# MGST3 (Microsomal glutathione S-transferase 3) in Chlorocebus sabaeus

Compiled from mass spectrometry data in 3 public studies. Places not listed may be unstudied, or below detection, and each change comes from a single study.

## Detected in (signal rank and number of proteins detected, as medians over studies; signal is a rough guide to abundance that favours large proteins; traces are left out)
  COS-7 cells — #2000 of 7900 (1 study)
  Vero E6 cells (Chlorocebus sabaeus with Severe acute respiratory syndrome coronavirus 2) — #1700 of 5300 (2 studies, 900 to 2500)
  Vero E6 cells — #2100 of 6100 (1 study)